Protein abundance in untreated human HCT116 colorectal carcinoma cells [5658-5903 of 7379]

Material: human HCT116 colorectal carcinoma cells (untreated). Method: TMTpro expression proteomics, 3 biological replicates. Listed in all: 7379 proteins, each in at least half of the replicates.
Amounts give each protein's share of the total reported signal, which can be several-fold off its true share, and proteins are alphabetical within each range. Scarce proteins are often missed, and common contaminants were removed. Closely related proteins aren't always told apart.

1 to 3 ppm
ACAD11 (Acyl-CoA dehydrogenase family member 11); ACVR1 (Activin receptor type-1); ADAM19 (Disintegrin and metalloproteinase domain-containing protein 19); ADAT2 (tRNA-specific adenosine deaminase 2); ADSS1 (Adenylosuccinate synthetase isozyme 1); AGPAT3 (1-acyl-sn-glycerol-3-phosphate acyltransferase gamma); AMOTL2 (Angiomotin-like protein 2); ANGEL1 (Protein angel homolog 1); ANO10 (Anoctamin-10); APOBEC3F (DNA dC->dU-editing enzyme APOBEC-3F); ARL14EP (ARL14 effector protein); ARL15 (ADP-ribosylation factor-like protein 15); ASDURF (ASNSD1 upstream open reading frame protein); ATP1A2 (Sodium/potassium-transporting ATPase subunit alpha-2); ATXN1L (Ataxin-1-like); C1orf122 (Uncharacterized protein C1orf122); C8orf76 (Uncharacterized protein C8orf76); C9orf72 (Guanine nucleotide exchange factor C9orf72); CACNA2D2 (Voltage-dependent calcium channel subunit alpha-2/delta-2); CCDC126 (Coiled-coil domain-containing protein 126); CCND1 (G1/S-specific cyclin-D1); CDCA7L (Cell division cycle-associated 7-like protein).
CELSR2 (Cadherin EGF LAG seven-pass G-type receptor 2); CHLSN (Protein cholesin); CIAO3 (Cytosolic iron-sulfur assembly component 3); CIC (Protein capicua homolog); CLEC16A (Protein CLEC16A); COMMD1 (COMM domain-containing protein 1); CPVL (Probable serine carboxypeptidase CPVL); CRY1 (Cryptochrome-1); CSNK1G3 (Casein kinase I isoform gamma-3); CTSL (Procathepsin L); CXorf38 (Uncharacterized protein CXorf38); DAB2 (Disabled homolog 2); DCBLD1 (Discoidin, CUB and LCCL domain-containing protein 1); DDX28 (Probable ATP-dependent RNA helicase DDX28); DDX59 (Probable ATP-dependent RNA helicase DDX59); DEF8 (Differentially expressed in FDCP 8 homolog); DERL2 (Derlin-2); DHX33 (ATP-dependent RNA helicase DHX33); DIP2C (Disco-interacting protein 2 homolog C); DTD2 (D-aminoacyl-tRNA deacylase 2); DUSP4 (Dual specificity protein phosphatase 4); DYNLT3 (Dynein light chain Tctex-type 3).
EEF1AKMT2 (EEF1A lysine methyltransferase 2); EEFSEC (Selenocysteine-specific elongation factor); EFNA3 (Ephrin-A3); EIF1B (Eukaryotic translation initiation factor 1b); ELMO3 (Engulfment and cell motility protein 3); EMC3 (ER membrane protein complex subunit 3); EMC6 (ER membrane protein complex subunit 6); EXOC2 (Exocyst complex component 2); EXTL2 (Exostosin-like 2); FAM111A (Serine protease FAM111A); FAM32A (Protein FAM32A); FBRSL1 (Fibrosin-1-like protein); FBXO9 (F-box only protein 9); FGD4 (FYVE, RhoGEF and PH domain-containing protein 4); FHIP1B (FHF complex subunit HOOK-interacting protein 1B); FOXJ3 (Forkhead box protein J3); FUT1 (Galactoside alpha-(1,2)-fucosyltransferase 1); GATC (Glutamyl-tRNA(Gln) amidotransferase subunit C, mitochondrial); GDAP2 (Ganglioside-induced differentiation-associated protein 2); GET1 (Guided entry of tail-anchored proteins factor 1); GFOD2 (Glucose-fructose oxidoreductase domain-containing protein 2); GMIP (GEM-interacting protein).
GNAT1 (Guanine nucleotide-binding protein G(t) subunit alpha-1); GRK6 (G protein-coupled receptor kinase 6); GSTO2 (Glutathione S-transferase omega-2); GTF2H4 (General transcription factor IIH subunit 4); GUF1 (Translation factor GUF1, mitochondrial); GUK1 (Guanylate kinase); GULP1 (PTB domain-containing engulfment adapter protein 1); GXYLT1 (Glucoside xylosyltransferase 1); H3Y2 (Histone H3.X); HAUS1 (HAUS augmin-like complex subunit 1); HFE (Hereditary hemochromatosis protein); INPP5A (Inositol polyphosphate-5-phosphatase A); ISG20L2 (Interferon-stimulated 20 kDa exonuclease-like 2); ITPR1 (Inositol 1,4,5-trisphosphate-gated calcium channel ITPR1); JAK1 (Tyrosine-protein kinase JAK1); JCAD (Junctional cadherin 5-associated protein); KAT2A (Histone acetyltransferase KAT2A); KCTD21 (BTB/POZ domain-containing protein KCTD21); KCTD9 (BTB/POZ domain-containing protein KCTD9); KHDRBS3 (KH domain-containing, RNA-binding, signal transduction-associated protein 3); KIF6 (Kinesin-like protein KIF6); KLHL8 (Kelch-like protein 8).
LACTB (Serine beta-lactamase-like protein LACTB, mitochondrial); LAPTM4B (Lysosomal-associated transmembrane protein 4B); LIG4 (DNA ligase 4); LRCH4 (Leucine-rich repeat and calponin homology domain-containing protein 4); LRP11 (Low-density lipoprotein receptor-related protein 11); LYRM1 (LYR motif-containing protein 1); MACO1 (Macoilin); MAFG (Transcription factor MafG); MARK3 (MAP/microtubule affinity-regulating kinase 3); MARVELD2 (MARVEL domain-containing protein 2); MB21D2 (Nucleotidyltransferase MB21D2); MED19 (Mediator of RNA polymerase II transcription subunit 19); MFGE8 (Lactadherin); MGAT4B (Alpha-1,3-mannosyl-glycoprotein 4-beta-N-acetylglucosaminyltransferase B); MGAT5 (Alpha-1,6-mannosylglycoprotein 6-beta-N-acetylglucosaminyltransferase A); MGST2 (Microsomal glutathione S-transferase 2); MICAL3 ([F-actin]-monooxygenase MICAL3); MIDEAS (Mitotic deacetylase-associated SANT domain protein); MLXIP (MLX-interacting protein); MOCOS (Molybdenum cofactor sulfurase); MRPL18 (Large ribosomal subunit protein uL18m); MRPS33 (Small ribosomal subunit protein mS33).
MTCL2 (Microtubule cross-linking factor 2); MTFR1L (Mitochondrial fission regulator 1-like); MTG2 (Mitochondrial ribosome-associated GTPase 2); MYH16 (Putative uncharacterized protein MYH16); MYO5C (Unconventional myosin-Vc); MZT2A (Mitotic-spindle organizing protein 2A); NBEAL1 (Neurobeachin-like protein 1); NCAPD3 (Condensin-2 complex subunit D3); NCKIPSD (NCK-interacting protein with SH3 domain); NDOR1 (NADPH-dependent diflavin oxidoreductase 1); NEDD4 (E3 ubiquitin-protein ligase NEDD4); NFATC2IP (NFATC2-interacting protein); NKIRAS1 (NF-kappa-B inhibitor-interacting Ras-like protein 1); NMI (N-myc-interactor); NMRAL1 (NmrA-like family domain-containing protein 1); NMU (Neuromedin-U); NR2F6 (Nuclear receptor subfamily 2 group F member 6); NRGN (Neurogranin); NUBPL (Iron-sulfur cluster transfer protein NUBPL); NUP42 (Nucleoporin NUP42); OBI1 (ORC ubiquitin ligase 1); ONECUT3 (One cut domain family member 3).
OTUD5 (OTU domain-containing protein 5); PCGF2 (Polycomb group RING finger protein 2); PDCD2 (Programmed cell death protein 2); PDZD11 (PDZ domain-containing protein 11); PEAK1 (Inactive tyrosine-protein kinase PEAK1); PI4K2B (Phosphatidylinositol 4-kinase type 2-beta); PIBF1 (Progesterone-induced-blocking factor 1); PIK3R1 (Phosphatidylinositol 3-kinase regulatory subunit alpha); PLEKHJ1 (Pleckstrin homology domain-containing family J member 1); PNPLA8 (Calcium-independent phospholipase A2-gamma); PPM1F (Protein phosphatase 1F); PPP1R9A (Neurabin-1); PPP2R2D (Serine/threonine-protein phosphatase 2A 55 kDa regulatory subunit B delta isoform); PRAG1 (Inactive tyrosine-protein kinase PRAG1); PRKAG2 (5'-AMP-activated protein kinase subunit gamma-2); PRKCZ (Protein kinase C zeta type); PRR14L (Protein PRR14L); PTEN (Phosphatidylinositol 3,4,5-trisphosphate 3-phosphatase and dual-specificity protein phosphatase PTEN); PTPRJ (Receptor-type tyrosine-protein phosphatase eta); PYGO2 (Pygopus homolog 2); RASA1 (Ras GTPase-activating protein 1); RBMS2 (RNA-binding motif, single-stranded-interacting protein 2).
REL (Proto-oncogene c-Rel); RFX1 (MHC class II regulatory factor RFX1); RIC8A (Chaperone Ric-8A); RNASEH2C (Ribonuclease H2 subunit C); RNF149 (E3 ubiquitin-protein ligase RNF149); RNF166 (E3 ubiquitin-protein ligase RNF166); RRAGB (Ras-related GTP-binding protein B); RREB1 (Ras-responsive element-binding protein 1); RSAD1 (Radical S-adenosyl methionine domain-containing protein 1, mitochondrial); RSBN1L (Lysine-specific demethylase RSBN1L); RSPRY1 (RING finger and SPRY domain-containing protein 1); RTN4R (Reticulon-4 receptor); RXRB (Retinoic acid receptor RXR-beta); SAMD1 (Sterile alpha motif domain-containing protein 1); SAPCD2 (Suppressor APC domain-containing protein 2); SARDH (Sarcosine dehydrogenase, mitochondrial); SAV1 (Protein salvador homolog 1); SELENOK (Selenoprotein K); SHROOM1 (Protein Shroom1); SHROOM2 (Protein Shroom2); SIAH1 (E3 ubiquitin-protein ligase SIAH1); SIK3 (Serine/threonine-protein kinase SIK3).
SIKE1 (Suppressor of IKBKE 1); SIN3B (Paired amphipathic helix protein Sin3b); SINHCAF (SIN3-HDAC complex-associated factor); SKIC3 (Superkiller complex protein 3); SLC25A17 (Peroxisomal membrane protein PMP34); SLC67A1 (Solute carrier family 67 member A1); SLCO4A1 (Solute carrier organic anion transporter family member 4A1); SMARCD1 (SWI/SNF-related matrix-associated actin-dependent regulator of chromatin subfamily D member 1); SMC6 (Structural maintenance of chromosomes protein 6); SMYD2 (N-lysine methyltransferase SMYD2); SNX15 (Sorting nexin-15); SPDL1 (Protein Spindly); SRSF8 (Serine/arginine-rich splicing factor 8); STK38L (Serine/threonine-protein kinase 38-like); STXBP4 (Syntaxin-binding protein 4); SUGCT (Succinyl-CoA:glutarate CoA-transferase); SUPT7L (STAGA complex 65 subunit gamma); SYTL1 (Synaptotagmin-like protein 1); TAF3 (Transcription initiation factor TFIID subunit 3); TANC2 (Protein TANC2); TAOK2 (Serine/threonine-protein kinase TAO2); TASOR (Protein TASOR).
TBC1D1 (TBC1 domain family member 1); TBC1D10B (TBC1 domain family member 10B); TBP (TATA-box-binding protein); TCTN3 (Tectonic-3); TECPR2 (Tectonin beta-propeller repeat-containing protein 2); TEDC2 (Tubulin epsilon and delta complex protein 2); TMEM184B (Transmembrane protein 184B); TMEM184C (Transmembrane protein 184C); TMEM201 (Transmembrane protein 201); TMEM222 (Transmembrane protein 222); TMEM242 (Transmembrane protein 242); TNFAIP2 (Tumor necrosis factor alpha-induced protein 2); TOMM6 (Mitochondrial import receptor subunit TOM6 homolog); TOMM7 (Mitochondrial import receptor subunit TOM7 homolog); TRAPPC1 (Trafficking protein particle complex subunit 1); TRAPPC12 (Trafficking protein particle complex subunit 12); TRIM27 (Zinc finger protein RFP); TRIM44 (Tripartite motif-containing protein 44); TSC1 (Hamartin); TSPAN5 (Tetraspanin-5); TTK (Dual specificity protein kinase TTK); TTMP (TPA-induced transmembrane protein).
TTPAL (Alpha-tocopherol transfer protein-like); TUBGCP4 (Gamma-tubulin complex component 4); UEVLD (Ubiquitin-conjugating enzyme E2 variant 3); UHRF2 (E3 ubiquitin-protein ligase UHRF2); UNC93B1 (Protein unc-93 homolog B1); USP6NL (USP6 N-terminal-like protein); VAMP2 (Vesicle-associated membrane protein 2); VGF (Neurosecretory protein VGF); VPS13D (Intermembrane lipid transfer protein VPS13D); VPS26C (Vacuolar protein sorting-associated protein 26C); VPS50 (Syndetin); WASH6P (WAS protein family homolog 6); WASHC3 (WASH complex subunit 3); WDR91 (WD repeat-containing protein 91); WIZ (Protein Wiz); WRAP73 (WD repeat-containing protein WRAP73); WRN (Bifunctional 3'-5' exonuclease/ATP-dependent helicase WRN); WWP1 (NEDD4-like E3 ubiquitin-protein ligase WWP1); YAF2 (YY1-associated factor 2); ZBTB11 (Zinc finger and BTB domain-containing protein 11); ZCCHC17 (Zinc finger CCHC domain-containing protein 17); ZFYVE28 (Lateral signaling target protein 2 homolog).
ZMIZ2 (Zinc finger MIZ domain-containing protein 2); ZNF280D (Zinc finger protein 280D); ZNF281 (Zinc finger protein 281); ZWINT (Outer kinetochore KNL1 complex subunit ZWINT).